Title: Polar metabolites of undisturbed mouse cortex at mid rest phase (HILIC, positive ion mode)

Cortex was taken from mice left undisturbed and killed six hours after lights on, the middle of their rest phase. Tissue was extracted in cold aqueous methanol and polar metabolites were measured by hydrophilic interaction chromatography with mass spectrometry in positive ion mode. These animals are the normal-sleep reference for comparisons with sickness sleep and recovery sleep.

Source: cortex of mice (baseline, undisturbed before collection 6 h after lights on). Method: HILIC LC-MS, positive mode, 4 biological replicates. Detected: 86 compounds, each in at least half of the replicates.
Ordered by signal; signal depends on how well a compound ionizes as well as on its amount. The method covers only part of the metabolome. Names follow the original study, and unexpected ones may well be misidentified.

- Creatine
- Glutamine
- Adenosine
- N-Acetylaspartic acid
- Glutamic acid
- GABA
- Taurine
- Carnitine
- Aspartic acid
- Glutathione
- Acetylcarnitine
- Nicotinamide
- Proline
- AMP
- Choline
- Betaine
- Threonine
- Hypoxanthine
- Leucine
- Creatinine
- Histidine
- Phenylalanine
- Alanine
- Methionine
- Serine
- Tyrosine
- Isoleucine
- Inosine
- Arginine
- Acetylcholine
- Carnosine
- NAD+
- N-Acetylaspartylglutamic acid
- Citrulline
- N6,N6,N6-Trimethyllysine
- Aminoadipic acid
- N-Acetylornithine
- Tryptophan
- CAR 16:0
- Cytidine
- gamma-Glutamylglutamic acid
- Pipecolic acid
- Lysine
- S-Adenosylmethionine
- CDP-choline
- Anthranilic acid
- Glycine
- CAR 3:0
- Methylimidazoleacetic acid
- N-Acetylglutamic acid
- 4-Guanidinobutyric acid
- Imidazolelactic acid
- 3-Methylhistidine
- N-Acetylarginine
- Ergothioneine
- Dopamine
- UDP-N-acetylglucosamine
- 1-Methylnicotinamide
- Saccharopine
- Cytosine
- S-Adenosylhomocysteine
- N6-Acetyllysine
- SDMA
- Trigonelline
- Glucosamine
- Epinephrine
- 5'-Methylthioadenosine
- Argininosuccinic acid
- Methionine sulfoxide
- Pyridoxamine 5'-phosphate
- 7-Methylguanine
- Guanine
- 3'-AMP
- S1P
- Uracil
- GDP
- N-Acetyllactosamine
- Glutathione disulfide
- 5-Hydroxyindoleacetic acid
- NMN
- 5-Methoxysalicylic acid
- myo-Inositol
- CAR 6:0
- dAMP
- FAD
- GTP

Creatine, glutamine, N-acetylaspartate, glutamate, GABA and taurine are near the top of the list, the classic signature of neural tissue. Adenosine, AMP and hypoxanthine are products of ATP breakdown and can rise in the minutes between death and freezing, so their levels may partly reflect handling.